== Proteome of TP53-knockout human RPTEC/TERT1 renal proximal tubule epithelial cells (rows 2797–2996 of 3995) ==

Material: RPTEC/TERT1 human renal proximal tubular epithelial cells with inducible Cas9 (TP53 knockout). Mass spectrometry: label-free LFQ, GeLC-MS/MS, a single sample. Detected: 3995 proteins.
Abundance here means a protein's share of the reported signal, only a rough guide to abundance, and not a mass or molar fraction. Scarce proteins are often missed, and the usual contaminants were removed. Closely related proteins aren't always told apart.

2797. TEX10 (Testis-expressed protein 10); 12 ppm
2798. UAP1 (UDP-N-acetylhexosamine pyrophosphorylase); 12 ppm
2799. FAF1 (FAS-associated factor 1); 12 ppm
2800. RNASEH2A (Ribonuclease H2 subunit A); 12 ppm
2801. MEPCE (7SK snRNA methylphosphate capping enzyme); 12 ppm
2802. NDUFC2/NDUFC2-KCTD14 (NADH dehydrogenase [ubiquinone] 1 subunit C2); 12 ppm
2803. ADAM10 (Disintegrin and metalloproteinase domain-containing protein 10); 12 ppm
2804. LSM2 (U6 snRNA-associated Sm-like protein LSm2); 12 ppm
2805. ACBD5 (Acyl-CoA-binding domain-containing protein 5); 12 ppm
2806. NCOR1 (Nuclear receptor corepressor 1); 12 ppm
2807. C11orf54 (Ester hydrolase C11orf54); 12 ppm
2808. EML2 (Echinoderm microtubule-associated protein-like 2); 12 ppm
2809. GFRA1 (GDNF family receptor alpha-1); 12 ppm
2810. SEC11A/SEC11B (Signal peptidase complex catalytic subunit SEC11A); 12 ppm
2811. ZC3H13 (Zinc finger CCCH domain-containing protein 13); 12 ppm
2812. SEC24A (Protein transport protein Sec24A); 12 ppm
2813. MECR (Enoyl-[acyl-carrier-protein] reductase, mitochondrial); 12 ppm
2814. CUL5 (Cullin-5); 12 ppm
2815. DERA (Deoxyribose-phosphate aldolase); 12 ppm
2816. FNTA (Protein farnesyltransferase/geranylgeranyltransferase type-1 subunit alpha); 12 ppm
2817. CERT1 (Ceramide transfer protein); 12 ppm
2818. ARMC1 (Armadillo repeat-containing protein 1); 12 ppm
2819. SLFN5/SLFN11/SLFN13 (Schlafen family member 5); 12 ppm
2820. TIMM8B (Mitochondrial import inner membrane translocase subunit Tim8 B); 12 ppm
2821. GABARAP/GABARAPL1 (Gamma-aminobutyric acid receptor-associated protein); 12 ppm
2822. MLKL (Mixed lineage kinase domain-like protein); 12 ppm
2823. BUD23 (18S rRNA (guanine-N(7))-methyltransferase); 12 ppm
2824. SNAPIN (SNARE-associated protein Snapin); 12 ppm
2825. AGA (N(4)-(beta-N-acetylglucosaminyl)-L-asparaginase); 12 ppm
2826. STX5 (Syntaxin-5); 12 ppm
2827. FAM32A (Protein FAM32A); 11 ppm
2828. COG4 (Conserved oligomeric Golgi complex subunit 4); 11 ppm
2829. NBAS (NBAS subunit of NRZ tethering complex); 11 ppm
2830. ACTR10 (Actin-related protein 10); 11 ppm
2831. MRFAP1 (MORF4 family-associated protein 1); 11 ppm
2832. PDIA5 (Protein disulfide-isomerase A5); 11 ppm
2833. ASCC2 (Activating signal cointegrator 1 complex subunit 2); 11 ppm
2834. RCL1 (RNA 3'-terminal phosphate cyclase-like protein); 11 ppm
2835. SLC4A2/SLC4A3 (Anion exchange protein 2); 11 ppm
2836. NT5C2 (Cytosolic purine 5'-nucleotidase); 11 ppm
2837. CENPE (Centromere-associated protein E); 11 ppm
2838. RPRD2 (Regulation of nuclear pre-mRNA domain-containing protein 2); 11 ppm
2839. LPCAT1 (Lysophosphatidylcholine acyltransferase 1); 11 ppm
2840. CPT2 (Carnitine O-palmitoyltransferase 2, mitochondrial); 11 ppm
2841. ELP2 (Elongator complex protein 2); 11 ppm
2842. STK26 (Serine/threonine-protein kinase 26); 11 ppm
2843. ITPRID2 (Protein ITPRID2); 11 ppm
2844. SIN3A (Paired amphipathic helix protein Sin3a); 11 ppm
2845. EEF2K (Eukaryotic elongation factor 2 kinase); 11 ppm
2846. EXOSC8 (Exosome complex component RRP43); 11 ppm
2847. CYBA (Cytochrome b-245 light chain); 11 ppm
2848. TIMM10 (Mitochondrial import inner membrane translocase subunit Tim10); 11 ppm
2849. STK4 (Serine/threonine-protein kinase 4); 11 ppm
2850. ABRAXAS2 (BRISC complex subunit Abraxas 2); 11 ppm
2851. SMAP1 (Stromal membrane-associated protein 1); 11 ppm
2852. MFN2 (Mitofusin-2); 11 ppm
2853. MRPL27 (Large ribosomal subunit protein bL27m); 11 ppm
2854. MRPL37 (Large ribosomal subunit protein mL37); 11 ppm
2855. CC2D1A (Coiled-coil and C2 domain-containing protein 1A); 11 ppm
2856. RABAC1 (Prenylated Rab acceptor protein 1); 11 ppm
2857. FADD (FAS-associated death domain protein); 11 ppm
2858. PIP4K2C (Phosphatidylinositol 5-phosphate 4-kinase type-2 gamma); 11 ppm
2859. RNF126 (E3 ubiquitin-protein ligase RNF126); 11 ppm
2860. ABHD10 (Palmitoyl-protein thioesterase ABHD10, mitochondrial); 11 ppm
2861. MRPS12 (Small ribosomal subunit protein uS12m); 11 ppm
2862. GSK3B (Glycogen synthase kinase-3 beta); 11 ppm
2863. PITHD1 (PITH domain-containing protein 1); 11 ppm
2864. GULP1 (PTB domain-containing engulfment adapter protein 1); 11 ppm
2865. SHPK (Sedoheptulokinase); 11 ppm
2866. EEFSEC (Selenocysteine-specific elongation factor); 11 ppm
2867. TBC1D2B (TBC1 domain family member 2B); 11 ppm
2868. RBM7 (RNA-binding protein 7); 11 ppm
2869. PLCG1 (1-phosphatidylinositol 4,5-bisphosphate phosphodiesterase gamma-1); 11 ppm
2870. CDK4 (Cyclin-dependent kinase 4); 11 ppm
2871. SEL1L (Protein sel-1 homolog 1); 11 ppm
2872. MRI1 (Methylthioribose-1-phosphate isomerase); 11 ppm
2873. YARS2 (Tyrosine--tRNA ligase, mitochondrial); 11 ppm
2874. NDUFA5 (NADH dehydrogenase [ubiquinone] 1 alpha subcomplex subunit 5); 11 ppm
2875. AUP1 (Lipid droplet-regulating VLDL assembly factor AUP1); 11 ppm
2876. UACA (Uveal autoantigen with coiled-coil domains and ankyrin repeats); 11 ppm
2877. MACROD1 (ADP-ribose glycohydrolase MACROD1); 11 ppm
2878. SHC1 (SHC-transforming protein 1); 11 ppm
2879. MTHFS (5-formyltetrahydrofolate cyclo-ligase); 11 ppm
2880. UBA7 (Ubiquitin-like modifier-activating enzyme 7); 11 ppm
2881. SCAF8 (SR-related and CTD-associated factor 8); 11 ppm
2882. PIGK (GPI-anchor transamidase); 11 ppm
2883. CCDC12 (Coiled-coil domain-containing protein 12); 11 ppm
2884. NDUFB3 (NADH dehydrogenase [ubiquinone] 1 beta subcomplex subunit 3); 11 ppm
2885. GNG5 (Guanine nucleotide-binding protein G(I)/G(S)/G(O) subunit gamma-5); 11 ppm
2886. PIGS (GPI-anchor transamidase component PIGS); 11 ppm
2887. INTS7 (Integrator complex subunit 7); 11 ppm
2888. CMTR1 (Cap-specific mRNA (nucleoside-2'-O-)-methyltransferase 1); 11 ppm
2889. PPP1R10 (Serine/threonine-protein phosphatase 1 regulatory subunit 10); 11 ppm
2890. MAFF (Transcription factor MafF); 11 ppm
2891. CD2BP2 (CD2 antigen cytoplasmic tail-binding protein 2); 11 ppm
2892. DHPS (Deoxyhypusine synthase); 11 ppm
2893. OTULIN (Ubiquitin thioesterase otulin); 11 ppm
2894. HTATSF1 (17S U2 SnRNP complex component HTATSF1); 11 ppm
2895. RAP2B (Ras-related protein Rap-2b); 11 ppm
2896. GTF2E1 (General transcription factor IIE subunit 1); 11 ppm
2897. SPECC1L (Cytospin-A); 11 ppm
2898. CHCHD1 (Small ribosomal subunit protein mS37); 11 ppm
2899. ADNP (Activity-dependent neuroprotector homeobox protein); 11 ppm
2900. EXOC5 (Exocyst complex component 5); 11 ppm
2901. IL18 (Interleukin-18); 11 ppm
2902. BPTF (Nucleosome-remodeling factor subunit BPTF); 11 ppm
2903. CWC27 (Spliceosome-associated protein CWC27 homolog); 11 ppm
2904. LPCAT2 (Lysophosphatidylcholine acyltransferase 2); 11 ppm
2905. INTS3 (Integrator complex subunit 3); 11 ppm
2906. PHAX (Phosphorylated adapter RNA export protein); 11 ppm
2907. ANKHD1 (Ankyrin repeat and KH domain-containing protein 1); 11 ppm
2908. TCEAL3/TCEAL5/TCEAL6 (Transcription elongation factor A protein-like 3); 11 ppm
2909. CAMK4 (Calcium/calmodulin-dependent protein kinase type IV); 11 ppm
2910. ARHGEF16 (Rho guanine nucleotide exchange factor 16); 11 ppm
2911. BTAF1 (TATA-binding protein-associated factor 172); 11 ppm
2912. SUGP1 (SURP and G-patch domain-containing protein 1); 11 ppm
2913. EMC8 (ER membrane protein complex subunit 8); 11 ppm
2914. FMNL3 (Formin-like protein 3); 11 ppm
2915. TBL1XR1/TBL1X/TBL1Y (F-box-like/WD repeat-containing protein TBL1XR1); 11 ppm
2916. TBC1D15 (TBC1 domain family member 15); 11 ppm
2917. NHERF2 (Na(+)/H(+) exchange regulatory cofactor NHE-RF2); 10 ppm
2918. DOHH (Deoxyhypusine hydroxylase); 10 ppm
2919. IMPDH1 (Inosine-5'-monophosphate dehydrogenase 1); 10 ppm
2920. PSMB10 (Proteasome subunit beta type-10); 10 ppm
2921. RGPD3/RGPD4 (RanBP2-like and GRIP domain-containing protein 3); 10 ppm
2922. RASA3 (Ras GTPase-activating protein 3); 10 ppm
2923. STXBP3 (Syntaxin-binding protein 3); 10 ppm
2924. RAB5B (Ras-related protein Rab-5B); 10 ppm
2925. PPIG (Peptidyl-prolyl cis-trans isomerase G); 10 ppm
2926. PPM1F (Protein phosphatase 1F); 10 ppm
2927. NDUFS8 (NADH dehydrogenase [ubiquinone] iron-sulfur protein 8, mitochondrial); 10 ppm
2928. AGK (Acylglycerol kinase, mitochondrial); 10 ppm
2929. SDC4 (Syndecan-4); 10 ppm
2930. STRIP1 (Striatin-interacting protein 1); 10 ppm
2931. MDP1 (Magnesium-dependent phosphatase 1); 10 ppm
2932. MRPS11 (Small ribosomal subunit protein uS11m); 10 ppm
2933. MON2 (Protein MON2 homolog); 10 ppm
2934. ESF1 (ESF1 homolog); 10 ppm
2935. EIF2B3 (Translation initiation factor eIF2B subunit gamma); 10 ppm
2936. COMMD8 (COMM domain-containing protein 8); 10 ppm
2937. RBM5 (RNA-binding protein 5); 10 ppm
2938. TLE1/TLE4 (Transducin-like enhancer protein 1); 10 ppm
2939. CHRAC1 (Chromatin accessibility complex protein 1); 10 ppm
2940. ARL1 (ADP-ribosylation factor-like protein 1); 10 ppm
2941. NIPSNAP3A/NIPSNAP3B (Protein NipSnap homolog 3A); 10 ppm
2942. SMARCB1 (SWI/SNF-related matrix-associated actin-dependent regulator of chromatin subfamily B member 1); 10 ppm
2943. RBMS2 (RNA-binding motif, single-stranded-interacting protein 2); 10 ppm
2944. FAM98A (Protein FAM98A); 10 ppm
2945. RABEP1 (Rab GTPase-binding effector protein 1); 10 ppm
2946. DENND4C (DENN domain-containing protein 4C); 10 ppm
2947. FUCA2 (Plasma alpha-L-fucosidase); 10 ppm
2948. VPS18 (Vacuolar protein sorting-associated protein 18 homolog); 10 ppm
2949. MTA1 (Metastasis-associated protein MTA1); 10 ppm
2950. ZNF706 (Zinc finger protein 706); 10 ppm
2951. NELFA (Negative elongation factor A); 10 ppm
2952. AAK1 (AP2-associated protein kinase 1); 10 ppm
2953. SYNPO (Synaptopodin); 10 ppm
2954. PCCA (Propionyl-CoA carboxylase alpha chain, mitochondrial); 10 ppm
2955. CCS (Copper chaperone for superoxide dismutase); 10 ppm
2956. ATAD2/ATAD2B (ATPase family AAA domain-containing protein 2); 10 ppm
2957. SMPD4 (Sphingomyelin phosphodiesterase 4); 10 ppm
2958. WDR33 (pre-mRNA 3' end processing protein WDR33); 10 ppm
2959. NIPBL (Nipped-B-like protein); 10 ppm
2960. CHMP1B (Charged multivesicular body protein 1b); 10 ppm
2961. HSPA2 (Heat shock-related 70 kDa protein 2); 10 ppm
2962. NOC4L (Nucleolar complex protein 4 homolog); 10 ppm
2963. TMEM11 (Transmembrane protein 11, mitochondrial); 10 ppm
2964. PLEKHA5 (Pleckstrin homology domain-containing family A member 5); 10 ppm
2965. MPHOSPH6 (M-phase phosphoprotein 6); 9.9 ppm
2966. DENND2A (DENN domain-containing protein 2A); 9.9 ppm
2967. ITGA11 (Integrin alpha-11); 9.9 ppm
2968. ACOX1 (Peroxisomal acyl-coenzyme A oxidase 1); 9.9 ppm
2969. PDP1 ([Pyruvate dehydrogenase [acetyl-transferring]]-phosphatase 1, mitochondrial); 9.9 ppm
2970. SAP30BP (SAP30-binding protein); 9.9 ppm
2971. IRF2BPL (Probable E3 ubiquitin-protein ligase IRF2BPL); 9.9 ppm
2972. HMGN1 (Non-histone chromosomal protein HMG-14); 9.9 ppm
2973. CDH6/CDH10/CDH9 (Cadherin-6); 9.9 ppm
2974. GNAQ (Guanine nucleotide-binding protein G(q) subunit alpha); 9.9 ppm
2975. CHMP6 (Charged multivesicular body protein 6); 9.9 ppm
2976. MRPL30 (Large ribosomal subunit protein uL30m); 9.9 ppm
2977. FNBP1L (Formin-binding protein 1-like); 9.9 ppm
2978. METTL3 (N(6)-adenosine-methyltransferase catalytic subunit METTL3); 9.9 ppm
2979. MXRA7 (Matrix-remodeling-associated protein 7); 9.8 ppm
2980. GTSE1 (G2 and S phase-expressed protein 1); 9.8 ppm
2981. ARNT (Aryl hydrocarbon receptor nuclear translocator); 9.8 ppm
2982. SMARCA1 (SWI/SNF-related matrix-associated actin-dependent regulator of chromatin subfamily A member 1); 9.8 ppm
2983. PELO (Protein pelota homolog); 9.8 ppm
2984. MPG (DNA-3-methyladenine glycosylase); 9.8 ppm
2985. GOSR1 (Golgi SNAP receptor complex member 1); 9.8 ppm
2986. FUT8 (Alpha-(1,6)-fucosyltransferase); 9.8 ppm
2987. SRGAP1/SRGAP3 (SLIT-ROBO Rho GTPase-activating protein 1); 9.8 ppm
2988. EFR3A/EFR3B (Protein EFR3 homolog A); 9.8 ppm
2989. IKBKG (NF-kappa-B essential modulator); 9.7 ppm
2990. GCSH (Glycine cleavage system H protein, mitochondrial); 9.7 ppm
2991. HMGCS1 (Hydroxymethylglutaryl-CoA synthase, cytoplasmic); 9.7 ppm
2992. ANKRD17 (Ankyrin repeat domain-containing protein 17); 9.7 ppm
2993. CCNA2 (Cyclin-A2); 9.7 ppm
2994. ATP6V1D (V-type proton ATPase subunit D); 9.7 ppm
2995. HNF1B (Hepatocyte nuclear factor 1-beta); 9.7 ppm
2996. FMR1 (Fragile X messenger ribonucleoprotein 1); 9.7 ppm